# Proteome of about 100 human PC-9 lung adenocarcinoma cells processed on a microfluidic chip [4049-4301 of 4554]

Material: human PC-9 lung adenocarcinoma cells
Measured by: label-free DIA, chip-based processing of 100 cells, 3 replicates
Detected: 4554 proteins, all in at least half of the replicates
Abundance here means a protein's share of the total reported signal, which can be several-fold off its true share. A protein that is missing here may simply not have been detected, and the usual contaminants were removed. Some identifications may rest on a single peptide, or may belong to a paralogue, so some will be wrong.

Rank,Symbol,Protein name,Share (ppm),Seen in
4049,MGLL,Monoglyceride lipase,11,3/3
4050,NUDT9,"ADP-ribose pyrophosphatase, mitochondrial",11,3/3
4051,SKIC2,Superkiller complex protein 2,11,3/3
4052,WWC1,Protein KIBRA,11,3/3
4053,MED24,Mediator of RNA polymerase II transcription subunit 24,11,3/3
4054,CHMP4C,Charged multivesicular body protein 4c,11,3/3
4055,EHMT1,Histone-lysine N-methyltransferase EHMT1,11,3/3
4056,CNPY4,Protein canopy homolog 4,11,3/3
4057,CAV2,Caveolin-2,11,3/3
4058,MED22,Mediator of RNA polymerase II transcription subunit 22,11,2/3
4059,GMNN,Geminin,11,2/3
4060,TOX4,TOX high mobility group box family member 4,11,2/3
4061,NEDD1,Protein NEDD1,11,3/3
4062,COG6,Conserved oligomeric Golgi complex subunit 6,11,3/3
4063,NAV1,Neuron navigator 1,11,3/3
4064,GABARAPL2,Gamma-aminobutyric acid receptor-associated protein-like 2,11,3/3
4065,POP4,Ribonuclease P protein subunit p29,11,3/3
4066,MSH3,DNA mismatch repair protein Msh3,11,3/3
4067,ANKRD22,Ankyrin repeat domain-containing protein 22,11,3/3
4068,MLKL,Mixed lineage kinase domain-like protein,11,3/3
4069,RPRD2,Regulation of nuclear pre-mRNA domain-containing protein 2,11,3/3
4070,MAD1L1,Mitotic spindle assembly checkpoint protein MAD1,11,3/3
4071,GPC1,Glypican-1,11,3/3
4072,SS18,Protein SSXT,11,3/3
4073,LEO1,RNA polymerase-associated protein LEO1,11,3/3
4074,MAX,Protein max,11,3/3
4075,CTTNBP2NL,CTTNBP2 N-terminal-like protein,11,3/3
4076,RBM3,RNA-binding protein 3,11,3/3
4077,ELP2,Elongator complex protein 2,11,3/3
4078,ITSN1,Intersectin-1,11,3/3
4079,URB2,Unhealthy ribosome biogenesis protein 2 homolog,11,3/3
4080,CEP44,Centrosomal protein of 44 kDa,11,3/3
4081,C11orf54,Ester hydrolase C11orf54,11,2/3
4082,DIS3L2,DIS3-like exonuclease 2,11,3/3
4083,RBM19,Probable RNA-binding protein 19,11,3/3
4084,MRPL32,Large ribosomal subunit protein bL32m,11,3/3
4085,KIAA2013,Uncharacterized protein KIAA2013,11,2/3
4086,CBR3,Carbonyl reductase [NADPH] 3,11,3/3
4087,CASP7,Caspase-7,11,3/3
4088,CUX1,Homeobox protein cut-like 1,11,3/3
4089,PMEPA1,Protein TMEPAI,11,3/3
4090,ATP6V0A2,V-type proton ATPase 116 kDa subunit a 2,10,3/3
4091,RBM5,RNA-binding protein 5,10,3/3
4092,CD59,CD59 glycoprotein,10,3/3
4093,RALBP1,RalA-binding protein 1,10,3/3
4094,AIDA,"Axin interactor, dorsalization-associated protein",10,3/3
4095,RASSF8,Ras association domain-containing protein 8,10,2/3
4096,DMAC1,Distal membrane-arm assembly complex protein 1,10,3/3
4097,RRN3P1/RRN3,Putative RRN3-like protein RRN3P1,10,3/3
4098,NSRP1,Nuclear speckle splicing regulatory protein 1,10,3/3
4099,SNRNP27,U4/U6.U5 small nuclear ribonucleoprotein 27 kDa protein,10,3/3
4100,DBT,"Lipoamide acyltransferase component of branched-chain alpha-keto acid dehydrogenase complex, mitochondrial",10,3/3
4101,GCAT,"2-amino-3-ketobutyrate coenzyme A ligase, mitochondrial",10,3/3
4102,PADI1,Protein-arginine deiminase type-1,10,3/3
4103,STEEP1,STING ER exit protein,10,3/3
4104,JAK1,Tyrosine-protein kinase JAK1,10,3/3
4105,ANKRD28,Serine/threonine-protein phosphatase 6 regulatory ankyrin repeat subunit A,10,2/3
4106,ATAD2,ATPase family AAA domain-containing protein 2,10,3/3
4107,BACC1,BPTF-associated chromatin complex component 1,10,3/3
4108,OSBPL2,Oxysterol-binding protein-related protein 2,10,3/3
4109,RAF1/BRAF,RAF proto-oncogene serine/threonine-protein kinase,10,3/3
4110,VIRMA,Protein virilizer homolog,10,3/3
4111,TTPAL,Alpha-tocopherol transfer protein-like,10,3/3
4112,VAC14,Protein VAC14 homolog,10,3/3
4113,THYN1,Thymocyte nuclear protein 1,10,3/3
4114,PGM2L1,"Glucose 1,6-bisphosphate synthase",10,3/3
4115,SKA2,Spindle and kinetochore-associated protein 2,10,3/3
4116,DUS2,tRNA-dihydrouridine(20) synthase [NAD(P)+]-like,10,3/3
4117,MYD88,Myeloid differentiation primary response protein MyD88,10,3/3
4118,COQ9,"Ubiquinone biosynthesis protein COQ9, mitochondrial",10,3/3
4119,AGPAT5,1-acyl-sn-glycerol-3-phosphate acyltransferase epsilon,10,3/3
4120,KIF20A,Kinesin-like protein KIF20A,10,3/3
4121,TMF1,TATA element modulatory factor,10,3/3
4122,ACOT1,Acyl-coenzyme A thioesterase 1,10,3/3
4123,DPCD,Protein DPCD,10,3/3
4124,PCF11,Pre-mRNA cleavage complex 2 protein Pcf11,10,2/3
4125,ALDH5A1,"Succinate-semialdehyde dehydrogenase, mitochondrial",10,3/3
4126,TMED1,Transmembrane emp24 domain-containing protein 1,10,3/3
4127,NUB1,NEDD8 ultimate buster 1,10,3/3
4128,CWC27,Spliceosome-associated protein CWC27 homolog,10,3/3
4129,QSER1,Glutamine and serine-rich protein 1,10,3/3
4130,SCPEP1,Retinoid-inducible serine carboxypeptidase,10,3/3
4131,VPS33B,Vacuolar protein sorting-associated protein 33B,10,3/3
4132,MICALL2,MICAL-like protein 2,9.9,3/3
4133,STAM2,Signal transducing adapter molecule 2,9.9,3/3
4134,NIPAL1/NIPA2,Magnesium transporter NIPA3,9.9,3/3
4135,SNRPF,Small nuclear ribonucleoprotein F,9.9,3/3
4136,IREB2,Iron-responsive element-binding protein 2,9.9,2/3
4137,DAB2,Disabled homolog 2,9.8,3/3
4138,KIAA1671,Uncharacterized protein KIAA1671,9.8,3/3
4139,NPM3,Nucleoplasmin-3,9.8,3/3
4140,PARL,"Presenilin-associated rhomboid-like protein, mitochondrial",9.8,3/3
4141,TOLLIP,Toll-interacting protein,9.8,3/3
4142,FERMT1,Fermitin family homolog 1,9.8,3/3
4143,ZNRD2,Protein ZNRD2,9.8,3/3
4144,AKAP8,A-kinase anchor protein 8,9.8,3/3
4145,SMARCD1,SWI/SNF-related matrix-associated actin-dependent regulator of chromatin subfamily D member 1,9.8,3/3
4146,REPIN1,DNA-binding protein REPIN1,9.8,3/3
4147,INPP5K,Inositol polyphosphate 5-phosphatase K,9.7,3/3
4148,NRM,Nurim,9.7,2/3
4149,MRPS33,Small ribosomal subunit protein mS33,9.6,3/3
4150,RC3H1/RC3H2,Roquin-1,9.6,3/3
4151,RAB29,Ras-related protein Rab-7L1,9.6,3/3
4152,SELENOO,"Protein adenylyltransferase SelO, mitochondrial",9.6,3/3
4153,DGKA,Diacylglycerol kinase alpha,9.6,3/3
4154,TGFB2,Transforming growth factor beta-2 proprotein,9.5,3/3
4155,CHAF1B,Chromatin assembly factor 1 subunit B,9.5,2/3
4156,GDAP2,Ganglioside-induced differentiation-associated protein 2,9.5,3/3
4157,SCLY,Selenocysteine lyase,9.5,3/3
4158,PANK2/PANK3,"Pantothenate kinase 2, mitochondrial",9.5,3/3
4159,ST14,Suppressor of tumorigenicity 14 protein,9.5,3/3
4160,MOCS2,Molybdopterin synthase catalytic subunit,9.5,3/3
4161,LAMA3,Laminin subunit alpha-3,9.5,3/3
4162,HOOK2,Protein Hook homolog 2,9.5,3/3
4163,ANO10,Anoctamin-10,9.5,3/3
4164,UBE2E1/UBE2E3/UBE2E2,Ubiquitin-conjugating enzyme E2 E1,9.4,2/3
4165,OLFML2A,Olfactomedin-like protein 2A,9.4,2/3
4166,TSR3,18S rRNA aminocarboxypropyltransferase,9.4,3/3
4167,TMEM237,Transmembrane protein 237,9.4,3/3
4168,HMGCL,"Hydroxymethylglutaryl-CoA lyase, mitochondrial",9.4,3/3
4169,SLC67A1,Solute carrier family 67 member A1,9.4,3/3
4170,TRIM56,E3 ubiquitin-protein ligase TRIM56,9.3,3/3
4171,VANGL1,Vang-like protein 1,9.3,3/3
4172,JMJD6,Bifunctional arginine demethylase and lysyl-hydroxylase JMJD6,9.3,3/3
4173,WAPL,Wings apart-like protein homolog,9.3,3/3
4174,ATG5,Autophagy protein 5,9.3,3/3
4175,YAP1,Transcriptional coactivator YAP1,9.3,3/3
4176,TIA1,Cytotoxic granule associated RNA binding protein TIA1,9.3,3/3
4177,STXBP1,Syntaxin-binding protein 1,9.3,3/3
4178,PRIM1,DNA primase small subunit,9.3,3/3
4179,FBXO7,F-box only protein 7,9.3,2/3
4180,KATNA1,Katanin p60 ATPase-containing subunit A1,9.2,2/3
4181,SLC12A9,Solute carrier family 12 member 9,9.2,3/3
4182,JAGN1,Protein jagunal homolog 1,9.1,3/3
4183,CORO1A,Coronin-1A,9.1,3/3
4184,WDR12,Ribosome biogenesis protein WDR12,9.1,3/3
4185,CASK,Peripheral plasma membrane protein CASK,9.1,3/3
4186,RBM6,RNA-binding protein 6,9.1,3/3
4187,ARK2N,Protein ARK2N,9.1,3/3
4188,LYN,Tyrosine-protein kinase Lyn,9,3/3
4189,GINS3,DNA replication complex GINS protein PSF3,9,3/3
4190,FRMD8,FERM domain-containing protein 8,9,3/3
4191,SCAF8,SR-related and CTD-associated factor 8,9,3/3
4192,XPO6,Exportin-6,9,2/3
4193,SRBD1,S1 RNA-binding domain-containing protein 1,9,3/3
4194,DIAPH2,Protein diaphanous homolog 2,9,3/3
4195,MEAF6,Chromatin modification-related protein MEAF6,9,3/3
4196,RMND5A,E3 ubiquitin-protein transferase RMND5A,9,3/3
4197,CNOT8,CCR4-NOT transcription complex subunit 8,8.9,3/3
4198,SIKE1,Suppressor of IKBKE 1,8.9,3/3
4199,CD109,CD109 antigen,8.9,3/3
4200,Q6ZSR9,Uncharacterized protein FLJ45252,8.9,3/3
4201,FBXO30,F-box only protein 30,8.9,2/3
4202,FYCO1,FYVE and coiled-coil domain-containing protein 1,8.9,3/3
4203,NOM1,Nucleolar MIF4G domain-containing protein 1,8.9,3/3
4204,CCDC50,Coiled-coil domain-containing protein 50,8.8,3/3
4205,MTMR12,Myotubularin-related protein 12,8.8,3/3
4206,SAMD9,Sterile alpha motif domain-containing protein 9,8.8,2/3
4207,NCOR1,Nuclear receptor corepressor 1,8.8,3/3
4208,TAF4,Transcription initiation factor TFIID subunit 4,8.8,3/3
4209,ATAT1,Alpha-tubulin N-acetyltransferase 1,8.7,3/3
4210,NUP42,Nucleoporin NUP42,8.7,2/3
4211,CNNM4,Metal transporter CNNM4,8.7,3/3
4212,FAHD1,"Oxaloacetate tautomerase FAHD1, mitochondrial",8.7,3/3
4213,INPP1,Inositol polyphosphate 1-phosphatase,8.7,2/3
4214,TMED3,Transmembrane emp24 domain-containing protein 3,8.7,3/3
4215,TBC1D13,TBC1 domain family member 13,8.7,2/3
4216,ABCB8,Mitochondrial potassium channel ATP-binding subunit,8.7,3/3
4217,LENG8,Leukocyte receptor cluster member 8,8.6,2/3
4218,BUD13,BUD13 homolog,8.6,3/3
4219,NARS2,Asparaginyl-tRNA synthetase,8.6,2/3
4220,MPDZ,Multiple PDZ domain protein,8.6,3/3
4221,SLMAP,Sarcolemmal membrane-associated protein,8.6,3/3
4222,ANAPC5,Anaphase-promoting complex subunit 5,8.6,3/3
4223,CYB561D2,Transmembrane reductase CYB561D2,8.6,2/3
4224,NUF2,Kinetochore protein Nuf2,8.6,3/3
4225,SCFD2,Sec1 family domain-containing protein 2,8.6,2/3
4226,AKR1C2,Aldo-keto reductase family 1 member C2,8.6,3/3
4227,NF1,Neurofibromin,8.5,3/3
4228,PRORP,Mitochondrial ribonuclease P catalytic subunit,8.5,3/3
4229,ZNF592,Zinc finger protein 592,8.5,3/3
4230,SLC35F2,Solute carrier family 35 member F2,8.5,2/3
4231,MCUR1,Mitochondrial calcium uniporter regulator 1,8.5,3/3
4232,B3GALT6,"Beta-1,3-galactosyltransferase 6",8.5,3/3
4233,BUD31,Protein BUD31 homolog,8.4,2/3
4234,RTL8C,Retrotransposon Gag-like protein 8C,8.4,3/3
4235,PDHX,"Pyruvate dehydrogenase protein X component, mitochondrial",8.4,3/3
4236,SAP130,Histone deacetylase complex subunit SAP130,8.4,2/3
4237,SFSWAP,"Splicing factor, suppressor of white-apricot homolog",8.4,3/3
4238,COQ6,"Ubiquinone biosynthesis monooxygenase COQ6, mitochondrial",8.4,2/3
4239,MED8,Mediator of RNA polymerase II transcription subunit 8,8.4,2/3
4240,MRTFA,Myocardin-related transcription factor A,8.4,3/3
4241,YTHDC2,3'-5' RNA helicase YTHDC2,8.4,3/3
4242,ZNF318,Zinc finger protein 318,8.4,2/3
4243,TRMT61B,"tRNA (adenine(58)-N(1))-methyltransferase, mitochondrial",8.4,3/3
4244,EP400,E1A-binding protein p400,8.3,2/3
4245,ARID2,AT-rich interactive domain-containing protein 2,8.3,2/3
4246,ZMYM4,Zinc finger MYM-type protein 4,8.3,3/3
4247,ELOVL1,Very long chain fatty acid elongase 1,8.3,2/3
4248,NDRG2,Protein NDRG2,8.3,3/3
4249,NRBF2,Nuclear receptor-binding factor 2,8.3,2/3
4250,TAF6L,TAF6-like RNA polymerase II p300/CBP-associated factor-associated factor 65 kDa subunit 6L,8.3,3/3
4251,ALAD,Delta-aminolevulinic acid dehydratase,8.3,3/3
4252,ARIH2,E3 ubiquitin-protein ligase ARIH2,8.3,3/3
4253,MOB4,MOB-like protein phocein,8.2,2/3
4254,GBP1,Guanylate-binding protein 1,8.2,2/3
4255,CDC42BPG,Serine/threonine-protein kinase MRCK gamma,8.2,2/3
4256,FNDC3A,Fibronectin type-III domain-containing protein 3A,8.2,2/3
4257,RPA2,Replication protein A 32 kDa subunit,8.1,3/3
4258,ANKLE2,Ankyrin repeat and LEM domain-containing protein 2,8.1,3/3
4259,FARP1,"FERM, ARHGEF and pleckstrin domain-containing protein 1",8.1,3/3
4260,ECT2,Protein ECT2,8.1,3/3
4261,MLST8,Target of rapamycin complex subunit LST8,8.1,3/3
4262,BIRC6,Dual E2 ubiquitin-conjugating enzyme/E3 ubiquitin-protein ligase BIRC6,8.1,3/3
4263,ZFYVE16,Zinc finger FYVE domain-containing protein 16,8,3/3
4264,SBNO1,Protein strawberry notch homolog 1,8,3/3
4265,ZCCHC8,Zinc finger CCHC domain-containing protein 8,8,2/3
4266,ARHGEF6,Rho guanine nucleotide exchange factor 6,8,3/3
4267,DIPK2A,Divergent protein kinase domain 2A,8,3/3
4268,ANKRD52,Serine/threonine-protein phosphatase 6 regulatory ankyrin repeat subunit C,8,3/3
4269,RBMXL1,"RNA binding motif protein, X-linked-like-1",8,2/3
4270,EHD2,EH domain-containing protein 2,7.9,3/3
4271,TOR4A,Torsin-4A,7.9,3/3
4272,FAM83B,Protein FAM83B,7.9,3/3
4273,YY1/ZFP42,Transcriptional repressor protein YY1,7.9,3/3
4274,ADCK1,AarF domain-containing protein kinase 1,7.8,3/3
4275,EMC7,Endoplasmic reticulum membrane protein complex subunit 7,7.8,3/3
4276,SLC9A6,Sodium/hydrogen exchanger 6,7.8,3/3
4277,PHF3,PHD finger protein 3,7.8,3/3
4278,NFATC2,"Nuclear factor of activated T-cells, cytoplasmic 2",7.7,3/3
4279,CEP43,Centrosomal protein 43,7.7,2/3
4280,UTP23,rRNA-processing protein UTP23 homolog,7.7,2/3
4281,MGMT,Methylated-DNA--protein-cysteine methyltransferase,7.7,2/3
4282,NEDD4,E3 ubiquitin-protein ligase NEDD4,7.7,3/3
4283,ADRM1,Proteasomal ubiquitin receptor ADRM1,7.6,3/3
4284,CORO2A,Coronin-2A,7.6,3/3
4285,ECI2,Enoyl-CoA delta isomerase 2,7.6,2/3
4286,ZCCHC3,Zinc finger CCHC domain-containing protein 3,7.6,3/3
4287,SLC9A1,Sodium/hydrogen exchanger 1,7.5,2/3
4288,VPS37A,Vacuolar protein sorting-associated protein 37A,7.5,3/3
4289,KIF14,Kinesin-like protein KIF14,7.5,3/3
4290,ZNF622,Cytoplasmic 60S subunit biogenesis factor ZNF622,7.5,3/3
4291,ADGRG1,Adhesion G-protein coupled receptor G1,7.5,3/3
4292,MMADHC,Cobalamin trafficking protein CblD,7.4,2/3
4293,F8A1,40-kDa huntingtin-associated protein,7.4,3/3
4294,COG8,Conserved oligomeric Golgi complex subunit 8,7.4,2/3
4295,SIPA1L1,Signal-induced proliferation-associated 1-like protein 1,7.4,3/3
4296,RABEP1,Rab GTPase-binding effector protein 1,7.4,3/3
4297,SEC24B,Protein transport protein Sec24B,7.3,3/3
4298,PNKP,Bifunctional polynucleotide phosphatase/kinase,7.3,3/3
4299,MAP3K3/MAP3K2,Mitogen-activated protein kinase kinase kinase 3,7.3,3/3
4300,INTS7,Integrator complex subunit 7,7.3,2/3
4301,STX16,Syntaxin-16,7.3,2/3